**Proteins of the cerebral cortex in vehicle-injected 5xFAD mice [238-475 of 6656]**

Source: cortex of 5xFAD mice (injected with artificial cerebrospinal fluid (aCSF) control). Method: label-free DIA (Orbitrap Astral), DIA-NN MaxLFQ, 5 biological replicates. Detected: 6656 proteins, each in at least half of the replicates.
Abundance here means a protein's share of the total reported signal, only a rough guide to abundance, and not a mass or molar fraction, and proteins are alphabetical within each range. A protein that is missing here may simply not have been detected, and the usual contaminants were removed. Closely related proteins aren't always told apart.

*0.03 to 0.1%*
Aars1 (Alanine--tRNA ligase, cytoplasmic) [Q8BGQ7]; Acly (ATP-citrate synthase) [Q91V92]; Add1 (Alpha-adducin) [Q9QYC0]; Add2 (Beta-adducin) [Q9QYB8]; Adss2 (Adenylosuccinate synthetase isozyme 2) [P46664]; Ahcy (Adenosylhomocysteinase) [P50247]; Ak3 (GTP:AMP phosphotransferase AK3, mitochondrial) [Q9WTP7]; Ak4 (Adenylate kinase 4, mitochondrial) [Q9WUR9]; Alb (Albumin) [P07724]; Aldh1l1 (Cytosolic 10-formyltetrahydrofolate dehydrogenase) [Q8R0Y6]; Aldh2 (Aldehyde dehydrogenase, mitochondrial) [P47738]; Aldh5a1 (Succinate-semialdehyde dehydrogenase, mitochondrial) [Q8BWF0]; Aldh6a1 (Methylmalonate-semialdehyde/malonate-semialdehyde dehydrogenase [acylating], mitochondrial) [Q9EQ20]; Ap2a2 (AP-2 complex subunit alpha-2) [P17427]; Apoo (MICOS complex subunit Mic26) [Q9DCZ4]; Arl3 (ADP-ribosylation factor-like protein 3) [Q9WUL7].
Arl8a (ADP-ribosylation factor-like protein 8A) [Q8VEH3]; Arl8b (ADP-ribosylation factor-like protein 8B) [Q9CQW2]; Arpc4 (Actin-related protein 2/3 complex subunit 4) [P59999]; Asrgl1 (Isoaspartyl peptidase/L-asparaginase) [Q8C0M9]; Atp1b3 (Sodium/potassium-transporting ATPase subunit beta-3) [P97370]; Atp2a2 (Sarcoplasmic/endoplasmic reticulum calcium ATPase 2) [O55143]; Atp5f1d (ATP synthase F(1) complex subunit delta, mitochondrial) [Q9D3D9]; Atp5me (ATP synthase F(0) complex subunit e, mitochondrial) [Q06185]; Atp6v0a1 (V-type proton ATPase 116 kDa subunit a 1) [Q9Z1G4]; Atp6v0d1 (V-type proton ATPase subunit d 1) [P51863]; Atp6v1b2 (V-type proton ATPase subunit B, brain isoform) [P62814]; Atp6v1e1 (V-type proton ATPase subunit E 1) [P50518]; Atp6v1h (V-type proton ATPase subunit H) [Q8BVE3]; Bdh1 (D-beta-hydroxybutyrate dehydrogenase, mitochondrial) [Q80XN0]; Bphl (Serine hydrolase BPHL) [Q8R164]; Bsg (Basigin) [P18572].
Cab39 (Calcium-binding protein 39) [Q06138]; Cadm1 (Cell adhesion molecule 1) [Q8R5M8]; Cadm4 (Cell adhesion molecule 4) [Q8R464]; Cadps (Calcium-dependent secretion activator 1) [Q80TJ1]; Calb1 (Calbindin) [P12658]; Cand1 (Cullin-associated NEDD8-dissociated protein 1) [Q6ZQ38]; Canx (Calnexin) [P35564]; Carhsp1 (Calcium-regulated heat stable protein 1) [Q9CR86]; Cd47 (Leukocyte surface antigen CD47) [Q61735]; Cdipt (CDP-diacylglycerol--inositol 3-phosphatidyltransferase) [Q8VDP6]; Cend1 (Cell cycle exit and neuronal differentiation protein 1) [Q9JKC6]; Cisd1 (CDGSH iron-sulfur domain-containing protein 1) [Q91WS0]; Cltc (Clathrin heavy chain 1) [Q68FD5]; Cndp2 (Cytosolic non-specific dipeptidase) [Q9D1A2]; Coro1a (Coronin-1A) [O89053]; Cox6b1 (Cytochrome c oxidase subunit 6B1) [P56391].
Cplx2 (Complexin-2) [P84086]; Cpne6 (Copine-6) [Q9Z140]; Cstb (Cystatin-B) [Q62426]; Ctbp1 (C-terminal-binding protein 1) [O88712]; Ctsb (Cathepsin B) [P10605]; Cyb5b (Cytochrome b5 type B) [Q9CQX2]; Cyb5r3 (NADH-cytochrome b5 reductase 3) [Q9DCN2]; Cyrib (CYFIP-related Rac1 interactor B) [Q921M7]; Ddt (D-dopachrome decarboxylase) [O35215]; Decr1 (2,4-dienoyl-CoA reductase [(3E)-enoyl-CoA-producing], mitochondrial) [Q9CQ62]; Dlg1 (Disks large homolog 1) [Q811D0]; Dpysl3 (Dihydropyrimidinase-related protein 3) [Q62188]; Dpysl4 (Dihydropyrimidinase-related protein 4) [O35098]; Dstn (Destrin) [Q9R0P5]; Dync1h1 (Cytoplasmic dynein 1 heavy chain 1) [Q9JHU4]; Eef1a1 (Elongation factor 1-alpha 1) [P10126].
Eef1g (Elongation factor 1-gamma) [Q9D8N0]; Ehd3 (EH domain-containing protein 3) [Q9QXY6]; Eif4h (Eukaryotic translation initiation factor 4H) [Q9WUK2]; Epb41l2 (Band 4.1-like protein 2) [O70318]; Epdr1 (Mammalian ependymin-related protein 1) [Q99M71]; Ergic3 (Endoplasmic reticulum-Golgi intermediate compartment protein 3) [Q9CQE7]; Erp29 (Endoplasmic reticulum resident protein 29) [P57759]; Esd (S-formylglutathione hydrolase) [Q9R0P3]; Etfb (Electron transfer flavoprotein subunit beta) [Q9DCW4]; Fabp7 (Fatty acid-binding protein, brain) [P51880]; Fahd2a (Oxaloacetate tautomerase Fahd2a, mitochondrial) [Q3TC72]; Fkbp1a (Peptidyl-prolyl cis-trans isomerase FKBP1A) [P26883]; Ftl1 (Ferritin light chain 1) [P29391]; Gabarapl2 (Gamma-aminobutyric acid receptor-associated protein-like 2) [P60521]; Get3 (ATPase GET3) [O54984]; Gls (Glutaminase kidney isoform, mitochondrial) [D3Z7P3].
Gltp (Glycolipid transfer protein) [Q9JL62]; Gmfb (Glia maturation factor beta) [Q9CQI3]; Gna13 (Guanine nucleotide-binding protein subunit alpha-13) [P27601]; Gnaq (Guanine nucleotide-binding protein G(q) subunit alpha) [P21279]; Gpd1 (Glycerol-3-phosphate dehydrogenase [NAD(+)], cytoplasmic) [P13707]; Gpd1l (Glycerol-3-phosphate dehydrogenase 1-like protein) [Q3ULJ0]; Gprin1 (G protein-regulated inducer of neurite outgrowth 1) [Q3UNH4]; Grhpr (Glyoxylate reductase/hydroxypyruvate reductase) [Q91Z53]; Gsr (Glutathione reductase, mitochondrial) [P47791]; Gstp1 (Glutathione S-transferase P 1) [P19157]; H2az1/H2az2 (Histone H2A.Z) [P0C0S6]; H2bc7/H2bc14/H2bc3/… (Histone H2B type 1-F/J/L) [P10853]; Hadh (Hydroxyacyl-coenzyme A dehydrogenase, mitochondrial) [Q61425]; Hadhb (Trifunctional enzyme subunit beta, mitochondrial) [Q99JY0]; Hba (Hemoglobin subunit alpha) [P01942]; Hnrnpd (Heterogeneous nuclear ribonucleoprotein D0) [Q60668].
Hprt1 (Hypoxanthine-guanine phosphoribosyltransferase) [P00493]; Hras (GTPase HRas) [Q61411]; Hsp90b1 (Endoplasmin) [P08113]; Hspa12a (Heat shock 70 kDa protein 12A) [Q8K0U4]; Hspa4l (Heat shock 70 kDa protein 4L) [P48722]; Hspa5 (Endoplasmic reticulum chaperone BiP) [P20029]; Hsph1 (Heat shock protein 105 kDa) [Q61699]; Icam5 (Intercellular adhesion molecule 5) [Q60625]; Idh1 (Isocitrate dehydrogenase [NADP] cytoplasmic) [O88844]; Idh3b (Isocitrate dehydrogenase) [Q91VA7]; Ivd (Isovaleryl-CoA dehydrogenase, mitochondrial) [Q9JHI5]; Lasp1 (LIM and SH3 domain protein 1) [Q61792]; Lgalsl (Galectin-related protein) [Q8VED9]; Lin7a (Protein lin-7 homolog A) [Q8JZS0]; Maoa (Amine oxidase [flavin-containing] A) [Q64133]; Map1a (Microtubule-associated protein 1A) [Q9QYR6].
Map2k1 (Dual specificity mitogen-activated protein kinase kinase 1) [P31938]; Mapk1 (Mitogen-activated protein kinase 1) [P63085]; Mapk3 (Mitogen-activated protein kinase 3) [Q63844]; Marcks (Myristoylated alanine-rich C-kinase substrate) [P26645]; Me3 (NADP-dependent malic enzyme, mitochondrial) [Q8BMF3]; Msn (Moesin) [P26041]; Mtch2 (Mitochondrial carrier homolog 2) [Q791V5]; Naxe (NAD(P)H-hydrate epimerase) [Q8K4Z3]; Ncam2 (Neural cell adhesion molecule 2) [O35136]; Nceh1 (Neutral cholesterol ester hydrolase 1) [Q8BLF1]; Ndrg3 (Protein NDRG3) [Q9QYF9]; Ndrg4 (Protein NDRG4) [Q8BTG7]; Ndufa2 (NADH dehydrogenase [ubiquinone] 1 alpha subcomplex subunit 2) [Q9CQ75]; Ndufa3 (NADH dehydrogenase [ubiquinone] 1 alpha subcomplex subunit 3) [Q9CQ91]; Ndufa7 (NADH dehydrogenase [ubiquinone] 1 alpha subcomplex subunit 7) [Q9Z1P6]; Ndufa9 (NADH dehydrogenase [ubiquinone] 1 alpha subcomplex subunit 9, mitochondrial) [Q9DC69].
Ndufb4 (NADH dehydrogenase [ubiquinone] 1 beta subcomplex subunit 4) [Q9CQC7]; Ndufc2 (NADH dehydrogenase [ubiquinone] 1 subunit C2) [Q9CQ54]; Ndufs3 (NADH dehydrogenase [ubiquinone] iron-sulfur protein 3, mitochondrial) [Q9DCT2]; Ndufs4 (NADH dehydrogenase [ubiquinone] iron-sulfur protein 4, mitochondrial) [Q9CXZ1]; Ndufv1 (NADH dehydrogenase [ubiquinone] flavoprotein 1, mitochondrial) [Q91YT0]; Necap1 (Adaptin ear-binding coat-associated protein 1) [Q9CR95]; Nedd8 (Ubiquitin-like protein NEDD8) [P29595]; Nherf1 (Na(+)/H(+) exchange regulatory cofactor NHE-RF1) [P70441]; Npepps (Puromycin-sensitive aminopeptidase) [Q11011]; Omg (Oligodendrocyte-myelin glycoprotein) [Q63912]; Otub1 (Ubiquitin thioesterase OTUB1) [Q7TQI3]; Oxct1 (Succinyl-CoA:3-ketoacid coenzyme A transferase 1, mitochondrial) [Q9D0K2]; Oxr1 (Oxidation resistance protein 1) [Q4KMM3]; P4hb (Protein disulfide-isomerase) [P09103]; Pafah1b2 (Platelet-activating factor acetylhydrolase IB subunit alpha2) [Q61206]; Palm (Paralemmin-1) [Q9Z0P4].
Park7 (Parkinson disease protein 7 homolog) [Q99LX0]; Pcbp1 (Poly(rC)-binding protein 1) [P60335]; Pcbp2 (Poly(rC)-binding protein 2) [Q61990]; Pcmt1 (Protein-L-isoaspartate(D-aspartate) O-methyltransferase) [P23506]; Pdap1 (28 kDa heat- and acid-stable phosphoprotein) [Q3UHX2]; Pdha1 (Pyruvate dehydrogenase E1 component subunit alpha, somatic form, mitochondrial) [P35486]; Pdhb (Pyruvate dehydrogenase E1 component subunit beta, mitochondrial) [Q9D051]; Pea15 (Astrocytic phosphoprotein PEA-15) [Q62048]; Pfkp (ATP-dependent 6-phosphofructokinase, platelet type) [Q9WUA3]; Pgm1 (Phosphoglucomutase-1) [Q9D0F9]; Pgp (Glycerol-3-phosphate phosphatase) [Q8CHP8]; Pgrmc1 (Membrane-associated progesterone receptor component 1) [O55022]; Phgdh (D-3-phosphoglycerate dehydrogenase) [Q61753]; Pitpna (Phosphatidylinositol transfer protein alpha isoform) [P53810]; Ppib (Peptidyl-prolyl cis-trans isomerase B) [P24369]; Ppid (Peptidyl-prolyl cis-trans isomerase D) [Q9CR16].
Ppp1r7 (Protein phosphatase 1 regulatory subunit 7) [Q3UM45]; Ppp2ca (Serine/threonine-protein phosphatase 2A catalytic subunit alpha isoform) [P63330]; Ppp2r5e (Serine/threonine-protein phosphatase 2A 56 kDa regulatory subunit epsilon isoform) [Q61151]; Ppp3cb (Serine/threonine-protein phosphatase 2B catalytic subunit beta isoform) [P48453]; Psat1 (Phosphoserine aminotransferase) [Q99K85]; Psma4 (Proteasome subunit alpha type-4) [Q9R1P0]; Psma7 (Proteasome subunit alpha type-7) [Q9Z2U0]; Psmb1 (Proteasome subunit beta type-1) [O09061]; Psmb5 (Proteasome subunit beta type-5) [O55234]; Psme1 (Proteasome activator complex subunit 1) [P97371]; Ptms (Parathymosin) [Q9D0J8]; Ptpa (Serine/threonine-protein phosphatase 2A activator) [P58389]; Qki (KH domain-containing RNA-binding protein QKI) [Q9QYS9]; Rab11b (Ras-related protein Rab-11B) [P46638]; Rab18 (Ras-related protein Rab-18) [P35293]; Rab1b (Ras-related protein Rab-1B) [Q9D1G1].
Rab2a (Ras-related protein Rab-2A) [P53994]; Rab5a (Ras-related protein Rab-5A) [Q9CQD1]; Rab6a (Ras-related protein Rab-6A) [P35279]; Rala (Ras-related protein Ral-A) [P63321]; Reep5 (Receptor accessory protein 5) [G3X8R0]; Rida (2-iminobutanoate/2-iminopropanoate deaminase) [P52760]; Rtn1 (Reticulon-1) [Q8K0T0]; Rtn3 (Reticulon-3) [Q9ES97]; Sar1b (Small COPII coat GTPase SAR1B) [Q9CQC9]; Scamp5 (Secretory carrier-associated membrane protein 5) [Q9JKD3]; Sdha (Succinate dehydrogenase [ubiquinone] flavoprotein subunit, mitochondrial) [Q8K2B3]; Septin3 (Neuronal-specific septin-3) [Q9Z1S5]; Septin5 (Septin-5) [Q9Z2Q6]; Septin8 (Septin-8) [Q8CHH9]; Sh3glb2 (Endophilin-B2) [Q8R3V5]; Skp1 (S-phase kinase-associated protein 1) [Q9WTX5].
Slc12a2 (Solute carrier family 12 member 2) [P55012]; Slc1a3 (Excitatory amino acid transporter 1) [P56564]; Slc25a11 (Mitochondrial 2-oxoglutarate/malate carrier protein) [Q9CR62]; Slc6a11 (Sodium- and chloride-dependent GABA transporter 3) [P31650]; Snap91 (Clathrin coat assembly protein AP180) [Q61548]; Spr (Sepiapterin reductase) [Q64105]; Sptan1 (Spectrin alpha chain, non-erythrocytic 1) [P16546]; Srm (Spermidine synthase) [Q64674]; Srr (Serine racemase) [Q9QZX7]; St13 (Hsc70-interacting protein) [Q99L47]; Stx1a (Syntaxin-1A) [O35526]; Sucla2 (Succinate--CoA ligase [ADP-forming] subunit beta, mitochondrial) [Q9Z2I9]; Sumo2 (Small ubiquitin-related modifier 2) [P61957]; Sv2b (Synaptic vesicle glycoprotein 2B) [Q8BG39]; Syngr1 (Synaptogyrin-1) [O55100]; Synj1 (Synaptojanin-1) [Q8CHC4].
Taldo1 (Transaldolase) [Q93092]; Tecr (Very-long-chain enoyl-CoA reductase) [Q9CY27]; Tf (Serotransferrin) [Q921I1]; Them4 (Acyl-coenzyme A thioesterase THEM4) [Q3UUI3]; Thy1 (Thy-1 membrane glycoprotein) [P01831]; Timm13 (Mitochondrial import inner membrane translocase subunit Tim13) [P62075]; Tkt (Transketolase) [P40142]; Tmem65 (Transmembrane protein 65) [Q4VAE3]; Tmx4 (Thioredoxin-related transmembrane protein 4) [Q8C0L0]; Tom1l2 (TOM1-like protein 2) [Q5SRX1]; Tomm70 (Mitochondrial import receptor subunit TOM70) [Q9CZW5]; Trap1 (Heat shock protein 75 kDa, mitochondrial) [Q9CQN1]; Tst (Thiosulfate sulfurtransferase) [P52196]; Tubb2b (Tubulin beta-2B chain) [Q9CWF2]; Txnl1 (Thioredoxin-like protein 1) [Q8CDN6]; Ube2d2 (Ubiquitin-conjugating enzyme E2 D2) [P62838].
Ube2i (SUMO-conjugating enzyme UBC9) [P63280]; Ube2l3 (Ubiquitin-conjugating enzyme E2 L3) [P68037]; Ugp2 (UTP--glucose-1-phosphate uridylyltransferase) [Q91ZJ5]; Uqcrc2 (Cytochrome b-c1 complex subunit 2, mitochondrial) [Q9DB77]; Usp14 (Ubiquitin carboxyl-terminal hydrolase 14) [Q9JMA1]; Usp5 (Ubiquitin carboxyl-terminal hydrolase 5) [P56399]; Vamp2 (Vesicle-associated membrane protein 2) [P63044]; Vapa (Vesicle-associated membrane protein-associated protein A) [Q9WV55]; Vapb (Vesicle-associated membrane protein-associated protein B) [Q9QY76]; Vat1 (Synaptic vesicle membrane protein VAT-1 homolog) [Q62465]; Vdac3 (Non-selective voltage-gated ion channel VDAC3) [Q60931]; Wbp2 (WW domain-binding protein 2) [P97765]; Wdr1 (WD repeat-containing protein 1) [O88342]; Wipf3 (WAS/WASL-interacting protein family member 3) [P0C7L0].